**psmd2 (26S proteasome non-ATPase regulatory subunit 2) in Xenopus tropicalis**

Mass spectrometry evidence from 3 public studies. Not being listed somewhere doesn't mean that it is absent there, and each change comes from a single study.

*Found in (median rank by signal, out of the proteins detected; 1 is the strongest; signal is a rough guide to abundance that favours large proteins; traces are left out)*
  embryo [rank 78 of 1900 (1 study)]
  toe tip with claw [rank 310 of 2100 (1 study)]
  toe tip [rank 400 of 2300 (1 study)]
  back skin [rank 510 of 2100 (1 study)]

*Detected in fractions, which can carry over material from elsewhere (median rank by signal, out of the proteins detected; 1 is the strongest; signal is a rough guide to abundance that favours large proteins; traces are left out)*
  skin, stratum corneum [rank 140 of 1200 (1 study)]

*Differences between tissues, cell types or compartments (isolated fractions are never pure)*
  clawed inner toe tips vs back skin [Xenopus tropicalis]: 1.8-fold higher (n=3)